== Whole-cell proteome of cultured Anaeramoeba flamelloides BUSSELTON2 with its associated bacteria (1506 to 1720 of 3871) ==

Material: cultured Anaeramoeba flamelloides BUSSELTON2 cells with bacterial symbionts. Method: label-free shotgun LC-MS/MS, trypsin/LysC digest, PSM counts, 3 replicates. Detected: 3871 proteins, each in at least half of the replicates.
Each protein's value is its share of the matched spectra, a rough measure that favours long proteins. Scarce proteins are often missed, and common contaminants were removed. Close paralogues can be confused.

- M0812_15175 (DUF362 domain-containing protein) [0.017%]
- M0812_23812 (Dihydrolipoyl dehydrogenase) [0.017%]
- M0812_16096 (Btk-binding protein-related) [0.017%]
- M0812_02614 (Iron-sulfur protein nubpl) [0.017%]
- M0812_07867 (Fip1-like 1 protein) [0.017%]
- M0812_10847 (ubiquitinyl hydrolase 1) [0.017%]
- WDP87348.1 (MAG: redox-regulated ATPase YchF) from Desulfobacter sp. [0.017%]
- M0812_26736 (BTB domain-containing protein) [0.017%]
- M0812_08795 (Vacuolar protein sorting-associated protein) [0.017%]
- M0812_30156 (Dolichyl-diphosphooligosaccharide--protein glycosyltransferase subunit 1) [0.017%]
- M0812_17738 (Tripartite motif-containing 33-like) [0.017%]
- WDP85499.1 (MAG: Gldg family protein) from Desulfobacter sp. [0.017%]
- M0812_18665 (BTB domain-containing protein) [0.017%]
- M0812_10521 (Coronin) [0.017%]
- M0812_02580 (10 kDa heat shock protein) [0.017%]
- M0812_15885 (Long-chain-fatty-acid--coa ligase) [0.017%]
- M0812_25880 (Uncharacterized protein) [0.017%]
- M0812_30177 (Sec23/Sec24 trunk domain-containing protein) [0.017%]
- M0812_13216 (4-alpha-glucanotransferase) [0.017%]
- M0812_10912 (Dicarboxylate carrier) [0.017%]
- M0812_28796 (dolichyl-diphosphooligosaccharide--protein glycotransferase) [0.017%]
- M0812_04314 (Lipoprotein) [0.017%]
- M0812_03958 (Rab gtpase) [0.017%]
- M0812_19968 (Polyadenylate-binding protein) [0.017%]
- M0812_21114 (26s proteasome non-atpase regulatory subunit) [0.017%]
- WDP87521.1 (MAG: F420-nonreducing hydrogenase) from Desulfobacter sp. [0.017%]
- WDP84130.1 (MAG: proline--tRNA ligase) from Desulfobacter sp. [0.017%]
- M0812_19901 (NAC-A/B domain-containing protein) [0.017%]
- M0812_12538 (Nad p h oxidoreductase-related) [0.017%]
- WDP85937.1 (MAG: endopeptidase La) from Desulfobacter sp. [0.017%]
- WDP84289.1 (MAG: aldehyde ferredoxin oxidoreductase) from Desulfobacter sp. [0.017%]
- M0812_10620 (Spindle pole body component) [0.017%]
- M0812_15296 (Uncharacterized protein) [0.017%]
- M0812_07205 (Insulin-like growth factor binding proteinn-terminal) [0.017%]
- M0812_27394 (Btk-binding protein-related) [0.017%]
- M0812_20331 (Hydrolase metallo-beta-lactamase superfamily) [0.017%]
- M0812_16529 (Ubiquitin carboxyl-terminal hydrolase) [0.017%]
- M0812_27263 (LIM zinc-binding domain-containing protein) [0.017%]
- M0812_02607 (Pyridoxal phosphate homeostasis protein) [0.017%]
- M0812_09493 (NADH dehydrogenase ubiquinone flavoprotein 2) [0.017%]
- M0812_20054 (Calcium binding protein) [0.017%]
- M0812_18274 (Uncharacterized protein) [0.017%]
- M0812_06836 (Actin-7-related) [0.017%]
- M0812_02262 (60s acidic ribosomal protein p2) [0.017%]
- M0812_09210 (isopentenyl-diphosphate Delta-isomerase) [0.017%]
- M0812_30139 (Yth domain-containing protein 1 isoform x1) [0.017%]
- WDP86331.1 (MAG: valine--tRNA ligase) from Desulfobacter sp. [0.017%]
- M0812_27677 (Protein boule) [0.017%]
- M0812_17613 (Calcium binding protein) [0.017%]
- M0812_22896 (PPM-type phosphatase domain-containing protein) [0.017%]
- M0812_22524 (Serine/threonine-protein phosphatase 2A 55 kDa regulatory subunit B) [0.017%]
- M0812_22311 (Coatomer subunit beta') [0.017%]
- WDP86931.1 (MAG: enoyl-CoA hydratase/isomerase family protein) from Desulfobacter sp. [0.016%]
- WDP85929.1 (MAG: 50S ribosomal protein L13) from Desulfobacter sp. [0.016%]
- M0812_02259 (NADH dehydrogenase ubiquinone flavoprotein) [0.016%]
- M0812_05401 (HECT-type E3 ubiquitin transferase) [0.016%]
- M0812_12648 (Uncharacterized protein) [0.016%]
- WDP87187.1 (MAG: 50S ribosomal protein L4) from Desulfobacter sp. [0.016%]
- M0812_27983 (Ubiquitin carboxyl-terminal hydrolase) [0.016%]
- M0812_00308 (Regulator of chromosome condensation) [0.016%]
- M0812_08490 (A-type inclusion protein) [0.016%]
- M0812_09648 (Mannosyl phosphorylinositol ceramide synthase) [0.016%]
- M0812_17905 (BTB domain-containing protein) [0.016%]
- WDP85838.1 (MAG: flavodoxin domain-containing protein) from Desulfobacter sp. [0.016%]
- M0812_02825 (Zinc-type alcohol dehydrogenase-like protein c16a3.02c) [0.016%]
- M0812_26724 (Actin) [0.016%]
- WDP85250.1 (MAG: substrate-binding domain-containing protein) from Desulfobacter sp. [0.016%]
- M0812_22938 (BRCT domain-containing protein) [0.016%]
- M0812_22152 (26s proteasome non-atpase regulatory subunit) [0.016%]
- M0812_17661 (Serine/threonine-protein phosphatase) [0.016%]
- M0812_10099 (Uncharacterized protein) [0.016%]
- M0812_21005 (Ubiquitin carboxyl-terminal hydrolase) [0.016%]
- M0812_01143 (Nh 3 /glutamine-dependent nad synthetase) [0.016%]
- M0812_15441 (Vacuolar protein sorting-associated protein) [0.016%]
- M0812_22203 (Protein disulfide isomerase) [0.016%]
- M0812_29962 (Uncharacterized protein) [0.016%]
- M0812_10043 (Hyaluronan/mRNA-binding protein domain-containing protein) [0.016%]
- M0812_15965 (RuvB-like helicase) [0.016%]
- M0812_26025 (Phospholipase a2-activating protein) [0.016%]
- M0812_04623 (Protein boule) [0.016%]
- M0812_22469 (Uncharacterized protein) [0.016%]
- M0812_28070 (Prefoldin subunit) [0.016%]
- M0812_05581 (Proteasome subunit beta) [0.016%]
- M0812_06389 (Cop9 signalosome complex subunit) [0.016%]
- M0812_02527 (40s ribosomal protein s14) [0.016%]
- M0812_29626 (Zinc-type alcohol dehydrogenase-like protein c16a3.02c) [0.016%]
- M0812_25663 (Uncharacterized protein) [0.016%]
- M0812_11526 (Uncharacterized protein) [0.016%]
- M0812_03725 (RNA recognition motif rrm domain containing protein) [0.016%]
- M0812_10838 (Choline transporter-like protein) [0.016%]
- M0812_20476 (Cytoplasmic protein-related) [0.016%]
- M0812_28473 (Uncharacterized protein) [0.016%]
- M0812_26570 (Polyadenylate-binding protein) [0.016%]
- M0812_17272 (Coatomer subunit alpha) [0.016%]
- WDP87089.1 (MAG: nickel-dependent lactate racemase) from Desulfobacter sp. [0.016%]
- WDP84598.1 (MAG: transcription termination factor NusA) from Desulfobacter sp. [0.016%]
- M0812_20709 (Peptidyl-prolyl cis-trans isomerase) [0.016%]
- M0812_08895 (H(+)-exporting diphosphatase) [0.016%]
- M0812_11293 (Calcium binding protein) [0.016%]
- M0812_15520 (Serine/threonine-protein phosphatase) [0.016%]
- M0812_04953 (Calcineurin b) [0.016%]
- M0812_11248 (Proteasome assembly chaperone 1) [0.016%]
- M0812_04904 (Alpha-protein kinase vwka) [0.016%]
- M0812_29147 (Bactericidal permeability-increasing bpi protein-related) [0.016%]
- M0812_22023 (Coatomer subunit delta) [0.016%]
- WDP84574.1 (MAG: ATP-dependent Clp endopeptidase proteolytic subunit ClpP) from Desulfobacter sp. [0.016%]
- M0812_02325 (Mitoferrin-1-related) [0.016%]
- WDP84596.1 (MAG: phenylalanine--tRNA ligase subunit beta) from Desulfobacter sp. [0.016%]
- WDP86224.1 (MAG: ketoacyl-ACP synthase III) from Desulfobacter sp. [0.016%]
- WDP87191.1 (MAG: 30S ribosomal protein S12) from Desulfobacter sp. [0.016%]
- M0812_00530 (D-3-phosphoglycerate dehydrogenase) [0.016%]
- M0812_11529 (Calpain-15) [0.016%]
- WDP86654.1 (MAG: propionyl-CoA synthetase) from Desulfobacter sp. [0.016%, detected in 2 of 3]
- M0812_27078 (Ngep-related) [0.016%]
- WDP85467.1 (MAG: ribose-phosphate pyrophosphokinase) from Desulfobacter sp. [0.016%]
- M0812_10824 (Hyaluronan/mRNA-binding protein domain-containing protein) [0.016%]
- M0812_23309 (Btk-binding protein-related) [0.016%]
- M0812_17042 (Uncharacterized protein) [0.016%]
- M0812_06021 (Calcium binding protein) [0.016%]
- M0812_08891 (Uncharacterized protein) [0.016%]
- M0812_06599 (10 kDa heat shock protein) [0.016%]
- M0812_14299 (Nicalin) [0.016%]
- M0812_01322 (Proteasome subunit beta) [0.016%]
- M0812_14907 (Eukaryotic translation initiation factor 3 subunit e) [0.016%]
- M0812_28410 (60S ribosomal protein L31) [0.016%]
- M0812_15931 (Defective in cullin neddylation protein) [0.016%]
- M0812_30073 (Nad p h oxidoreductase-related) [0.016%]
- M0812_20252 (H/ACA ribonucleoprotein complex subunit) [0.016%]
- M0812_23889 (Patterned expression site) [0.016%]
- M0812_01986 (isopentenyl-diphosphate Delta-isomerase) [0.016%]
- M0812_11671 (Uncharacterized protein) [0.016%]
- M0812_14305 (60S ACIDIC ribosomal protein FAMILY MEMBER) [0.016%]
- M0812_18664 (Hyaluronan/mRNA-binding protein domain-containing protein) [0.016%]
- M0812_26278 (3-isopropylmalate dehydratase small subunit 2-related) [0.016%]
- M0812_10221 (Ras-like protein rasb) [0.016%]
- M0812_03813 (Prefoldin subunit) [0.016%]
- M0812_00034 (Prefoldin subunit) [0.016%]
- M0812_09959 (Glycine transporter) [0.016%]
- M0812_05070 (Transmembrane emp24 domain-containing protein) [0.016%]
- M0812_25182 (Pep-cterm sorting domain-containing protein) [0.016%]
- M0812_09618 (Ybak/aminoacyl-tRNA synthetase-associated domain-containing protein) [0.016%]
- M0812_00339 (Sesquipedalian) [0.015%]
- M0812_15852 (40S ribosomal protein S30/UBIQUITIN-LIKE PROTEIN FUBI) [0.015%]
- M0812_06025 (Cardiomyopathy-associated protein) [0.015%]
- M0812_17080 (Glycerol-3-phosphate dehydrogenase [NAD(+)]) [0.015%]
- M0812_24036 (Phosphatidylinositide phosphatase sac1) [0.015%]
- M0812_14297 (deoxyribose-phosphate aldolase) [0.015%]
- M0812_27361 (E2 ubiquitin-conjugating enzyme) [0.015%]
- M0812_11006 (Ras-like protein rasd) [0.015%]
- M0812_17408 (Choline transporter-like protein) [0.015%]
- M0812_28491 (Tubulointerstitial nephritis antigen-like) [0.015%]
- M0812_05094 (COP9 signalosome complex subunit 8) [0.015%]
- M0812_25942 (Tetratricopeptide repeat protein 29) [0.015%]
- WDP84322.1 (MAG: glyceraldehyde-3-phosphate dehydrogenase) from Desulfobacter sp. [0.015%]
- WDP83847.1 (MAG: methylmalonyl-CoA epimerase) from Desulfobacter sp. [0.015%]
- M0812_26128 (Intimal thickness receptor-related) [0.015%]
- M0812_24817 (Calcium binding protein) [0.015%]
- M0812_08072 (Tricalbin-1-related) [0.015%]
- M0812_23518 (Coatomer subunit delta) [0.015%]
- M0812_28757 (C2 domain-containing protein) [0.015%]
- M0812_20517 (Protein yeez) [0.015%]
- M0812_13593 (Uncharacterized protein) [0.015%]
- M0812_21236 (Pyrophosphate--fructose 6-phosphate 1-phosphotransferase) [0.015%]
- M0812_10098 (Rab gtpase) [0.015%]
- M0812_12029 (Nad(P)h nitroreductase ydgi-related) [0.015%]
- M0812_26699 (H/ACA ribonucleoprotein complex subunit) [0.015%]
- M0812_14803 (Calmodulin-related) [0.015%]
- M0812_09059 (Profilin) [0.015%]
- M0812_06089 (Niemann pick type c2 protein npc2-related) [0.015%]
- M0812_00574 (Band 7 domain-containing protein) [0.015%]
- WDP86729.1 (MAG: F0F1 ATP synthase subunit epsilon) from Desulfobacter sp. [0.015%]
- M0812_02835 (Transmembrane emp24 domain-containing protein) [0.015%]
- M0812_23140 (60S ribosomal protein L6) [0.015%]
- M0812_04585 (cytidine deaminase) [0.015%]
- M0812_28825 (Prefoldin subunit 3) [0.015%]
- M0812_19363 (Cathepsin L) [0.015%]
- M0812_21100 (Protein phosphatase) [0.015%]
- M0812_21632 (Uncharacterized protein) [0.015%]
- M0812_18833 (60S ACIDIC ribosomal protein P1) [0.015%]
- WDP87520.1 (MAG: hydrogenase iron-sulfur subunit) from Desulfobacter sp. [0.015%]
- M0812_24098 (Copine-8) [0.015%]
- WDP88164.1 (MAG: 50S ribosomal protein L7/L12) from Desulfobacter sp. [0.015%]
- M0812_13143 (Uncharacterized protein) [0.015%]
- M0812_14455 (Uncharacterized protein) [0.015%]
- M0812_23788 (S-phase kinase-associated protein) [0.015%]
- WDP85629.1 (MAG: CTP synthase) from Desulfobacter sp. [0.015%]
- WDP86870.1 (MAG: 50S ribosomal protein L31) from Desulfobacter sp. [0.015%]
- M0812_24392 (Countin-like protein-related) [0.015%]
- M0812_27862 (Uncharacterized protein) [0.015%]
- WDP86271.1 (MAG: glutamine-hydrolyzing GMP synthase) from Desulfobacter sp. [0.015%]
- M0812_27059 (Ubiquitin carboxyl-terminal hydrolase) [0.015%]
- M0812_04095 (Abc transporter g family member) [0.015%]
- M0812_13352 (C2 domain-containing protein) [0.015%]
- M0812_09982 (Uncharacterized protein) [0.015%]
- WDP85913.1 (MAG: co-chaperone GroES) from Desulfobacter sp. [0.015%]
- M0812_09048 (Peptidyl-prolyl cis-trans isomerase) [0.015%]
- M0812_21487 (RuvB-like helicase) [0.015%]
- M0812_17571 (60S ribosomal protein L6) [0.015%]
- M0812_06111 (Nucleoside diphosphate kinase) [0.015%]
- M0812_00622 (NADH dehydrogenase ubiquinone flavoprotein 2) [0.015%]
- M0812_25176 (Macroglobulin / complement) [0.015%]
- M0812_22227 (Long-chain-fatty-acid--coa ligase) [0.015%]
- M0812_21491 (Probable imidazolonepropionase) [0.014%]
- M0812_08996 (Phage shock protein e-related protein) [0.014%]
- M0812_17136 (Protein tem1) [0.014%]
- M0812_19075 (RNA-binding protein) [0.014%]
- M0812_20946 (mRNA turnover protein 4) [0.014%]
- M0812_06305 (Eukaryotic translation initiation factor 3 subunit) [0.014%, detected in 2 of 3]
- M0812_24868 (Chromatin assembly factor 1 subunit a caf-1 subunit a) [0.014%]
- M0812_24805 (Iron-sulfur cluster scaffold protein nfu-related) [0.014%]
- M0812_10031 (Choline transporter-like protein) [0.014%]
- M0812_29638 (Btk-binding protein-related) [0.014%]
- M0812_13826 (Eukaryotic translation elongation factor 2a tandem duplicate 1-related) [0.014%]
- M0812_16739 (Dolichyl-diphosphooligosaccharide--protein glycosyltransferase subunit 1) [0.014%]
- M0812_11300 (BTB domain-containing protein) [0.014%]